**Mus musculus E3 ubiquitin-protein ligase MARCHF3 (Marchf3)**

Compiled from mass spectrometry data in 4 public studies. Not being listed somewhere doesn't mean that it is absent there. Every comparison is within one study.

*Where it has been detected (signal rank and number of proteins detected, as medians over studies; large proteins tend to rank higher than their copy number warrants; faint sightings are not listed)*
- reticulocytes | rank 740 of 1900 (1 study)

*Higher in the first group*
- CRM12 C. rodentium-attached cells (6 dpi) vs uninfected [EpCAM+ colonic epithelial cells sorted from distal colon of C57BL/6 mice]: 1.3-fold (n=3)
- C. rodentium-attached vs non-attached cells, wild-type infection at 6 dpi [EpCAM+ colonic epithelial cells sorted from distal colon of C57BL/6 mice]: 1.8-fold (n=3)
- C. rodentium-attached vs non-attached cells, CRM12 infection at 6 dpi [EpCAM+ colonic epithelial cells sorted from distal colon of C57BL/6 mice]: 1.6-fold (n=3)

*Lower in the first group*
- adenine-induced chronic kidney disease vs control diet, both vehicle-treated [tibial bone marrow of adult male C57BL/6JCrl mice]: 1.6-fold (n=5)

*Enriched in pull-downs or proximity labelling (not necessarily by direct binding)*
- PSD95 intrabody-TurboID vs control TurboID, wild-type mice, 1 month [biotinylated proteins captured from hippocampal CA1 pyramidal neurons of mice]: quantified only in WT 1m PSD95 (n=4)
- PSD95 intrabody-TurboID vs control TurboID, AppNL-G-F mice, 6 months [biotinylated proteins captured from hippocampal CA1 pyramidal neurons of mice]: quantified only in APP 6m PSD95 (n=4)